== At2g34585 (Outer envelope membrane protein 7) in Arabidopsis thaliana [AT2G34585] ==

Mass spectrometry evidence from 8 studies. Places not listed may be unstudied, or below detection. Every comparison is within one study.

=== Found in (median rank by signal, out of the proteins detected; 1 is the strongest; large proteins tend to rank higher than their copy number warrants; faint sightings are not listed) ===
* root | rank 2800 of 7600 (3 studies, 1400 to 4700)
* leaf | rank 2600 of 3700 (1 study)
* cell suspension culture | rank 3000 of 4800 (1 study)

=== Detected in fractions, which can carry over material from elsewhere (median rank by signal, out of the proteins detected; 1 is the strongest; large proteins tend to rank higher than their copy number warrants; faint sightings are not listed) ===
* root, plasma membrane | rank 520 of 4800 (1 study)

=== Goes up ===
* leaves of 28-day-old Arabidopsis thaliana plants | pNHP1 line vs wild type | 2.1× (n=3)
* leaves of 28-day-old Arabidopsis thaliana plants | pNHP2 line vs wild type | 2.3× (n=3)
* Arabidopsis thaliana Col-0 plants | nitrogen starvation vs control with nitrogen | 1.9× (n=4)
* Arabidopsis thaliana plants | nitrogen starvation vs control with nitrogen, in atg5 knockout | quantified only in atg5 N starvation (n=4)
* Arabidopsis thaliana plants | nitrogen starvation vs control with nitrogen, in atg8 nine-gene mutant | 1.9× (n=4)

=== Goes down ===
* Arabidopsis thaliana plants | nitrogen starvation vs control with nitrogen, in atg7 knockout | 14× (n=4)